Putative heat shock protein HSP 90-beta-3 (HSP90AB3P) in Homo sapiens [Q58FF7]

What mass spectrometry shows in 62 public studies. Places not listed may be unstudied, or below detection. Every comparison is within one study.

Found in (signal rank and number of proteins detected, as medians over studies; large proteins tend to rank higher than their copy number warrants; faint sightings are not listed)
  aortic smooth muscle cells [no. 20 of 5300 (1 study)]
  Mast97 cells [no. 32 of 8700 (1 study)]
  MAST109 cells [no. 43 of 8700 (1 study)]
  neuroepithelial stem cells [no. 32 of 3200 (1 study)]
  KCNR cells [no. 56 of 8700 (1 study)]
  differentiated neurons [no. 34 of 3200 (1 study)]
  C-33 A cells [no. 27 of 1400 (1 study)]
  trophectoderm-like cells [no. 100 of 8600 (1 study)]
  SiHa cells [no. 61 of 1400 (1 study)]
  cortical plate [no. 85 of 2600 (1 study)]
  ventricular zone [no. 86 of 2600 (1 study)]
  endometrium [no. 120 of 4000 (1 study)]
  MCF7-TR cells [no. 97 of 1300 (1 study)]
  HCC827 cells [no. 85 of 960 (1 study)]
  placenta [no. 150 of 2500 (1 study)]
  adrenal gland [no. 180 of 3600 (1 study)]
  OCI cells [no. 170 of 2900 (1 study)]
  parietal cortex [no. 210 of 3700 (1 study)]
  occipital cortex [no. 220 of 3800 (1 study)]
  temporal lobe [no. 260 of 3800 (1 study)]
  medulla oblongata [no. 240 of 2900 (1 study)]
  tonsil [no. 260 of 2200 (1 study)]
  seminal vesicle [no. 240 of 1800 (1 study)]
  spleen [no. 330 of 3200 (1 study)]
  NCI-H292 cells [no. 470 of 6000 (1 study)]
  anus [no. 320 of 2600 (1 study)]
  semen [no. 290 of 1800 (1 study)]
  thyroid [no. 340 of 2200 (1 study)]
  PANC-1 cells [no. 660 of 6600 (3 studies, 39 to 3100)]
  bone marrow plasma cells [no. 440 of 2800 (1 study)]
  ACH-3P cells [no. 470 of 2600 (1 study)]
  seminal plasma [no. 310 of 780 (1 study)]
  ovary [no. 710 of 3600 (2 studies, 280 to 1100)]
  appendix [no. 540 of 2000 (1 study)]
  chorionic villi [no. 480 of 1500 (1 study)]
  MO3.13 cells [no. 540 of 1400 (2 studies)]
  monocyte-derived macrophages [no. 1600 of 6300 (2 studies, 310 to 2900)]
  OVCAR-3 cells [no. 2000 of 8700 (2 studies, 190 to 3800)]
  decidua [no. 990 of 1900 (1 study)]
  induced neurons [no. 1700 of 5400 (2 studies, 1500 to 1900)]
  WM-266-4 cells [no. 1200 of 2500 (1 study)]
  OV81.2 cells [no. 2200 of 7200 (1 study)]
  urinary bladder [no. 1000 of 1600 (1 study)]
  lymph node [no. 1300 of 2000 (1 study)]
  testis [no. 1300 of 2000 (1 study)]
  heart left ventricle [no. 1800 of 2500 (1 study)]
  hCMEC/D3 cells [no. 2700 of 5500 (2 studies, 1700 to 3600)]
  SW1463 cells [no. 3500 of 8600 (1 study)]
  EGI-1 cells [no. 2900 of 5800 (1 study)]
  iPSC-derived dopaminergic neurons [no. 3600 of 8800 (1 study)]
  K562 cells [no. 3300 of 7500 (4 studies, 470 to 5000)]
  iPSC-derived neurons [no. 3500 of 7600 (2 studies, 2900 to 4000)]
  A2780 cells [no. 3700 of 7300 (1 study)]
  OV231 cells [no. 3800 of 7200 (1 study)]
  HEK293 cells [no. 4100 of 7100 (3 studies, 55 to 5300)]
  HCT116 cells [no. 4700 of 8300 (1 study)]
  melanoma [no. 4400 of 7300 (1 study)]
  PSN1 cells [no. 5000 of 8900 (1 study)]
  placenta barrier model [no. 4900 of 7000 (1 study)]

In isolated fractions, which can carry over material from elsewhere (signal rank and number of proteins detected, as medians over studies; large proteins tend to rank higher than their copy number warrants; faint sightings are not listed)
  NCCIT cells, membranes [no. 77 of 3400 (1 study)]
  HEK293T cells, microsomes [no. 110 of 6400 (1 study)]
  H69AR cells, membranes [no. 47 of 830 (1 study)]
  Jurkat cells, extracellular vesicles [no. 150 of 1600 (1 study)]
  myotubes, culture medium [no. 210 of 2500 (1 study)]
  fibroblasts, virions (human cytomegalovirus with Homo sapiens) [no. 92 of 400 (1 study)]
  HEK293 cells, soluble fraction [no. 530 of 4300 (1 study)]

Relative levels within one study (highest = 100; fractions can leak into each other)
  SH-4 cells 100, G-361 cells 67, SK-MEL-1 cells 50, A375 cells 48, down to RPMI-7951 cells 42

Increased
  IGF1 supplementation vs none, day 5 of differentiation [primary human myotubes differentiated in culture from skeletal muscle myoblasts in serum-free medium]: 2.5× (n=4)
  IGF1 supplementation vs none, day 10 of differentiation [primary human myotubes differentiated in culture from skeletal muscle myoblasts in serum-free medium]: 2.3× (n=4)
  Sertoli cell only syndrome vs obstructive azoospermia with normal spermatogenesis [formalin-fixed paraffin-embedded testis biopsies from men with azoospermia]: 2.2× (n=9)

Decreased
  STM METTL3 inhibitor vs DMSO [cultured human cells]: 1.4× (n=4)
  60 days of differentiation vs undifferentiated stem cells [human neocortex-derived neuroepithelial stem cell cultures]: 1.8× (n=3)
  90 days of differentiation vs undifferentiated stem cells [human neocortex-derived neuroepithelial stem cell cultures]: 1.6× (n=3)
  120 days of differentiation vs undifferentiated stem cells [human neocortex-derived neuroepithelial stem cell cultures]: 1.8× (n=2)
  day 14 of neuronal induction vs undifferentiated iPSCs [human iPSC-derived cells carrying doxycycline-inducible NGN2, cultured feeder-free]: 1.6× (n=3)
  day 17 of differentiation vs day 0 [human induced pluripotent stem cells differentiated into keratinocytes in culture]: 2.2× (n=5)

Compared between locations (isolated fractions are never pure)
  microsomes vs cell lysate [human HEK293T cells expressing cleavable epitope-tagged REEP5]: 1.7× lower (n=3)
  microsomes vs cell lysate [human HEK293T cells expressing cleavable epitope-tagged SEC61b]: 1.9× lower (n=3)